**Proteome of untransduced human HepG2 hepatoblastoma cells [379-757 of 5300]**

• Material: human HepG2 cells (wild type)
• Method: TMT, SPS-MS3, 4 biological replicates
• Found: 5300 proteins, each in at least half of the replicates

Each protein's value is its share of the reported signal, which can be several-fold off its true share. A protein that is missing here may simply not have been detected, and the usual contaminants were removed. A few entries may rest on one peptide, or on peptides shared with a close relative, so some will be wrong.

C1GALT1C1 [Q96EU7]: 0.057%; EEF1B2 [P24534]: 0.057%; RPS3A [P61247]: 0.057%; MARS1 [P56192]: 0.057%; ATP6V1B2 [P21281]: 0.057%; PABPC4 [Q13310]: 0.057%; EIF4A2 [Q14240]: 0.057%; NANS [Q9NR45]: 0.057%; NPLOC4 [Q8TAT6]: 0.057%.
PDCD11 [Q14690]: 0.057%; GNPDA1 [P46926]: 0.057%; CCAR1 [Q8IX12]: 0.057%; RTCB [Q9Y3I0]: 0.057%; DDX5 [P17844]: 0.056%; YARS1 [P54577]: 0.056%; CACYBP [Q9HB71]: 0.056%; ASCC3 [Q8N3C0]: 0.056%; SF3A1 [Q15459]: 0.056%.
XPO5 [Q9HAV4]: 0.056%; ACSL3 [O95573]: 0.056%; LAP3 [P28838]: 0.056%; WDR43 [Q15061]: 0.056%; MKI67 [P46013]: 0.056%; FUBP1 [Q96AE4]: 0.056%; NOMO2 [Q5JPE7]: 0.056%; AGRN [O00468]: 0.055%; CAP1 [Q01518]: 0.055%.
NOLC1 [Q14978]: 0.055%; IPO5 [O00410]: 0.055%; PAK2 [Q13177]: 0.055%; HMGB2 [P26583]: 0.055%; PRDX6 [P30041]: 0.055%; XPO7 [Q9UIA9]: 0.055%; GORASP2 [Q9H8Y8]: 0.055%; SEC31A [O94979]: 0.055%; CPPED1 [Q9BRF8]: 0.055%.
SLC3A2 [P08195]: 0.054%; VDAC2 [P45880]: 0.054%; PSMD3 [O43242]: 0.054%; SEC24D [O94855]: 0.054%; DNM2 [P50570]: 0.054%; LASP1 [Q14847]: 0.054%; HSD17B10 [Q99714]: 0.054%; ARPC2 [O15144]: 0.054%; UGP2 [Q16851]: 0.053%.
MPST [P25325]: 0.053%; GK [P32189]: 0.053%; WDR1 [O75083]: 0.053%; DDOST [P39656]: 0.053%; TOP2B [Q02880]: 0.053%; RPL7 [P18124]: 0.053%; AP1G1 [O43747]: 0.053%; GMDS [O60547]: 0.053%; IARS2 [Q9NSE4]: 0.053%.
ATP5F1C [P36542]: 0.053%; ACAA2 [P42765]: 0.053%; ABCE1 [P61221]: 0.053%; ASS1 [P00966]: 0.053%; H3-3A [P84243]: 0.053%; GNAS [Q5JWF2]: 0.053%; TSNAX [Q99598]: 0.053%; ALDH6A1 [Q02252]: 0.052%; MATR3 [P43243]: 0.052%.
FGG [P02679]: 0.052%; STT3A [P46977]: 0.052%; PUS7 [Q96PZ0]: 0.052%; RPL32 [P62910]: 0.052%; CLIC1 [O00299]: 0.052%; DDX18 [Q9NVP1]: 0.052%; CTNND1 [O60716]: 0.052%; PSMA1 [P25786]: 0.052%; NCAPD2 [Q15021]: 0.052%.
RPS11 [P62280]: 0.052%; CORO1C [Q9ULV4]: 0.052%; PPID [Q08752]: 0.052%; EPHX1 [P07099]: 0.052%; HSPA1L [P34931]: 0.051%; SUGT1 [Q9Y2Z0]: 0.051%; G3BP1 [Q13283]: 0.051%; RNPEP [Q9H4A4]: 0.051%; ETFA [P13804]: 0.051%.
ADAR [P55265]: 0.051%; DDX46 [A0A0C4DG89]: 0.051%; RACK1 [P63244]: 0.051%; RPL28 [P46779]: 0.051%; H1-3 [P16402]: 0.05%; CUL4B [Q13620]: 0.05%; PDIA5 [Q14554]: 0.05%; RUVBL2 [Q9Y230]: 0.05%; CCAR2 [Q8N163]: 0.05%.
ALDOC [P09972]: 0.05%; MRPS9 [P82933]: 0.05%; ARHGAP18 [Q8N392]: 0.05%; SRRT [Q9BXP5]: 0.05%; PAH [P00439]: 0.05%; SUCLG1 [P53597]: 0.049%; SMARCA1 [P28370]: 0.049%; ESD [P10768]: 0.049%; CPNE1 [Q99829]: 0.049%.
RAB8B [Q92930]: 0.049%; PSME1 [Q06323]: 0.049%; HNRNPC [P07910]: 0.049%; LAMC1 [P11047]: 0.049%; PARK7 [Q99497]: 0.049%; ATP2A2 [P16615]: 0.049%; PRRC2C [Q9Y520]: 0.049%; MVK [Q03426]: 0.049%; MCCC2 [Q9HCC0]: 0.049%.
AP3D1 [O14617]: 0.049%; AP2A1 [O95782]: 0.049%; PGM3 [O95394]: 0.049%; DPP4 [P27487]: 0.049%; GTPBP4 [Q9BZE4]: 0.049%; NAA15 [Q9BXJ9]: 0.049%; SEPTIN2 [Q15019]: 0.049%; CAD [P27708]: 0.048%; ABCF1 [Q8NE71]: 0.048%.
RAD23B [P54727]: 0.048%; RPL13 [P26373]: 0.048%; PDHB [P11177]: 0.048%; PDHA1 [P08559]: 0.048%; PSMC5 [P62195]: 0.048%; EIF3C [Q99613]: 0.048%; LMAN2 [Q12907]: 0.048%; RPS27A [P62979]: 0.048%; ALDH1L1 [O75891]: 0.048%.
PFKL [P17858]: 0.048%; QPRT [Q15274]: 0.048%; SF3A3 [Q12874]: 0.048%; RPLP2 [P05387]: 0.048%; UBFD1 [O14562]: 0.047%; CUL1 [Q13616]: 0.047%; ALDH7A1 [P49419]: 0.047%; MTHFD2 [P13995]: 0.047%; ETF1 [P62495]: 0.047%.
SLC25A3 [Q00325]: 0.047%; VAPA [Q9P0L0]: 0.047%; H1-4 [P10412]: 0.047%; EIF4G2 [P78344]: 0.047%; STRBP [Q96SI9]: 0.047%; ITPR2 [Q14571]: 0.047%; UBA2 [Q9UBT2]: 0.047%; DPP3 [Q9NY33]: 0.047%; MCM5 [P33992]: 0.047%.
NUDT5 [Q9UKK9]: 0.047%; PNPT1 [Q8TCS8]: 0.047%; SRSF1 [Q07955]: 0.047%; NARS1 [O43776]: 0.047%; IMMT [Q16891]: 0.046%; SON [P18583]: 0.046%; QDPR [P09417]: 0.046%; GOLGB1 [Q14789]: 0.046%; ADK [P55263]: 0.046%.
PLS3 [P13797]: 0.046%; MACROH2A1 [O75367]: 0.046%; SAR1A [Q9NR31]: 0.046%; NNT [Q13423]: 0.046%; PSMA7 [O14818]: 0.046%; HNRNPUL2 [Q1KMD3]: 0.046%; ILF2 [Q12905]: 0.046%; GGH [Q92820]: 0.046%; FSCN1 [Q16658]: 0.046%.
EFTUD2 [Q15029]: 0.046%; ENSA [O43768]: 0.046%; GLOD4 [Q9HC38]: 0.045%; PDXDC1 [Q6P996]: 0.045%; SYNCRIP [O60506]: 0.045%; MACROH2A2 [Q9P0M6]: 0.045%; MCM3 [P25205]: 0.045%; CYP27A1 [Q02318]: 0.045%; NME1 [P15531]: 0.045%.
RANGAP1 [P46060]: 0.045%; PTCD3 [Q96EY7]: 0.045%; NUDT21 [O43809]: 0.045%; GOLGA3 [Q08378]: 0.045%; GDI1 [P31150]: 0.045%; H1-2 [P16403]: 0.045%; CPSF3 [Q9UKF6]: 0.045%; BLMH [Q13867]: 0.044%; SAE1 [Q9UBE0]: 0.044%.
GNPNAT1 [Q96EK6]: 0.044%; MICAL1 [Q8TDZ2]: 0.044%; HARS1 [P12081]: 0.044%; WAPL [Q7Z5K2]: 0.044%; ANP32B [Q92688]: 0.044%; VWA8 [A3KMH1]: 0.044%; SDHA [P31040]: 0.044%; ZYX [Q15942]: 0.044%; PRKCSH [P14314]: 0.044%.
ATP6V1H [Q9UI12]: 0.044%; GCLC [P48506]: 0.043%; SQLE [Q14534]: 0.043%; FDXR [P22570]: 0.043%; STRAP [Q9Y3F4]: 0.043%; ITIH2 [P19823]: 0.043%; PPP5C [P53041]: 0.043%; U2AF2 [P26368]: 0.043%; TMED2 [Q15363]: 0.043%.
TLN2 [Q9Y4G6]: 0.043%; RTRAF [Q9Y224]: 0.043%; SAMHD1 [Q9Y3Z3]: 0.043%; ACTG1 [P63261]: 0.043%; SNRPD2 [P62316]: 0.043%; GPT2 [Q8TD30]: 0.043%; CCT7 [Q99832]: 0.043%; ECHS1 [P30084]: 0.043%; SGPL1 [O95470]: 0.043%.
HK2 [P52789]: 0.043%; PSME2 [Q9UL46]: 0.043%; RRP12 [Q5JTH9]: 0.043%; CCDC86 [Q9H6F5]: 0.043%; TUBB4B [P68371]: 0.043%; CAPZB [P47756]: 0.043%; GFM1 [Q96RP9]: 0.042%; TFB1M [Q8WVM0]: 0.042%; NONO [Q15233]: 0.042%.
FKBP3 [Q00688]: 0.042%; BCLAF1 [Q9NYF8]: 0.042%; BCAP31 [P51572]: 0.042%; TUBB6 [Q9BUF5]: 0.042%; TBRG4 [Q969Z0]: 0.042%; COL18A1 [P39060]: 0.042%; COPB2 [P35606]: 0.042%; PPM1G [O15355]: 0.042%; SUCLG2 [Q96I99]: 0.042%.
MAP2K2 [P36507]: 0.042%; SART3 [Q15020]: 0.042%; PGM2 [Q96G03]: 0.041%; TJP2 [Q9UDY2]: 0.041%; GALM [Q96C23]: 0.041%; MLEC [Q14165]: 0.041%; MRTO4 [Q9UKD2]: 0.041%; PRCP [P42785]: 0.041%; RAB11B [Q15907]: 0.041%.
NDUFA9 [Q16795]: 0.041%; NAPA [P54920]: 0.041%; UBE2N [P61088]: 0.041%; PUF60 [Q9UHX1]: 0.041%; LARP1 [Q6PKG0]: 0.041%; APOA1 [P02647]: 0.041%; RPS12 [P25398]: 0.041%; EIF2S2 [P20042]: 0.041%; RALY [Q9UKM9]: 0.041%.
F2 [P00734]: 0.041%; DEK [P35659]: 0.041%; PLIN2 [Q99541]: 0.041%; CLIC4 [Q9Y696]: 0.04%; UBA6 [A0AVT1]: 0.04%; MOV10 [Q9HCE1]: 0.04%; VPS13C [Q709C8]: 0.04%; CES1 [P23141]: 0.04%; CYB5R3 [P00387]: 0.04%.
NUP98 [P52948]: 0.04%; KIF21A [Q7Z4S6]: 0.04%; SNTB1 [Q13884]: 0.04%; MAPK1 [P28482]: 0.04%; SNX1 [Q13596]: 0.04%; LRRC59 [Q96AG4]: 0.04%; UMPS [P11172]: 0.04%; NUP214 [P35658]: 0.04%; PSMD7 [P51665]: 0.04%.
IDH3B [O43837]: 0.04%; HMGB3 [O15347]: 0.04%; SAFB2 [Q14151]: 0.04%; UBR4 [Q5T4S7]: 0.04%; OAT [P04181]: 0.04%; RPS4Y1 [P22090]: 0.039%; TCERG1 [O14776]: 0.039%; SRP54 [P61011]: 0.039%; MCM6 [Q14566]: 0.039%.
GLS [O94925]: 0.039%; NOC3L [Q8WTT2]: 0.039%; NOP2 [P46087]: 0.039%; WFS1 [O76024]: 0.039%; PFAS [O15067]: 0.039%; CRIP1 [P50238]: 0.039%; RPL7L1 [Q6DKI1]: 0.039%; ZCCHC3 [Q9NUD5]: 0.039%; EIF3D [O15371]: 0.039%.
RBM14 [Q96PK6]: 0.039%; CLPX [O76031]: 0.039%; STAT1 [P42224]: 0.038%; CSDE1 [O75534]: 0.038%; H1-10 [Q92522]: 0.038%; RPS16 [P62249]: 0.038%; MRPL44 [Q9H9J2]: 0.038%; ACSS3 [Q9H6R3]: 0.038%; CDK5RAP3 [Q96JB5]: 0.038%.
RBM4 [Q9BWF3]: 0.038%; MTHFD1L [Q6UB35]: 0.038%; RBMX [P38159]: 0.038%; RECQL [P46063]: 0.038%; CORO1B [Q9BR76]: 0.038%; SEC13 [P55735]: 0.038%; PYCR1 [P32322]: 0.038%; PFDN2 [Q9UHV9]: 0.038%; CSTB [P04080]: 0.038%.
ACTR3 [P61158]: 0.038%; PGLS [O95336]: 0.038%; NAT10 [Q9H0A0]: 0.038%; TRIM25 [Q14258]: 0.038%; GALNT2 [Q10471]: 0.038%; ACADVL [P49748]: 0.038%; TMEM263 [Q8WUH6]: 0.037%; TBC1D4 [O60343]: 0.037%; IARS1 [P41252]: 0.037%.
PSMA3 [P25788]: 0.037%; HNRNPK [P61978]: 0.037%; AKR1A1 [P14550]: 0.037%; NDUFA10 [O95299]: 0.037%; MAPRE1 [Q15691]: 0.037%; PPA1 [Q15181]: 0.037%; CRYZ [Q08257]: 0.037%; MRPL12 [P52815]: 0.037%; PITPNB [P48739]: 0.037%.
COG2 [Q14746]: 0.037%; HNRNPUL1 [Q9BUJ2]: 0.037%; HSD17B11 [Q8NBQ5]: 0.037%; SMC1A [Q14683]: 0.037%; LTA4H [P09960]: 0.037%; EIF5A [P63241]: 0.037%; FKBP5 [Q13451]: 0.037%; MESD [Q14696]: 0.036%; COMT [P21964]: 0.036%.
STAT3 [P40763]: 0.036%; XPOT [O43592]: 0.036%; RPRD1B [Q9NQG5]: 0.036%; NUMA1 [Q14980]: 0.036%; ADSS2 [P30520]: 0.036%; TPM3 [P06753]: 0.036%; DTYMK [P23919]: 0.036%; EBNA1BP2 [Q99848]: 0.036%; RAP1B [P61224]: 0.036%.
ACO2 [Q99798]: 0.036%; CPD [O75976]: 0.036%; TTLL12 [Q14166]: 0.036%; OPA1 [O60313]: 0.036%; PLOD2 [O00469]: 0.036%; VSNL1 [P62760]: 0.036%; ANXA4 [P09525]: 0.036%; ITGB1 [P05556]: 0.036%; EIF2S1 [P05198]: 0.036%.
ABCF2 [Q9UG63]: 0.035%; HMGN2 [P05204]: 0.035%; SMU1 [Q2TAY7]: 0.035%; GTF3C1 [Q12789]: 0.035%; WDR12 [Q9GZL7]: 0.035%; SNRPB2 [P08579]: 0.035%; YWHAB [P31946]: 0.035%; PSAP [P07602]: 0.035%; PPA2 [Q9H2U2]: 0.035%.
IGF2BP3 [O00425]: 0.035%; SNRPA [P09012]: 0.035%; VPS35 [Q96QK1]: 0.035%; SEC24C [P53992]: 0.035%; UQCRC1 [P31930]: 0.035%; ASH2L [Q9UBL3]: 0.035%; SHTN1 [A0MZ66]: 0.035%; RELN [P78509]: 0.035%; ARF4 [P18085]: 0.035%.
ACSL1 [P33121]: 0.035%; TWF2 [Q6IBS0]: 0.035%; RBM28 [Q9NW13]: 0.035%; MYL12B [O14950]: 0.035%; RCC2 [Q9P258]: 0.035%; THUMPD1 [Q9NXG2]: 0.035%; MYO1B [O43795]: 0.035%; RPL18 [Q07020]: 0.035%; COX5B [P10606]: 0.035%.
LRRC47 [Q8N1G4]: 0.035%; NUP210 [Q8TEM1]: 0.035%; SEC22B [O75396]: 0.035%; MRPS31 [Q92665]: 0.035%; PCYT2 [Q99447]: 0.035%; XPNPEP1 [Q9NQW7]: 0.035%; LRPAP1 [P30533]: 0.035%; CORO7 [P57737]: 0.035%; MSH2 [P43246]: 0.035%.
CTTN [Q14247]: 0.035%.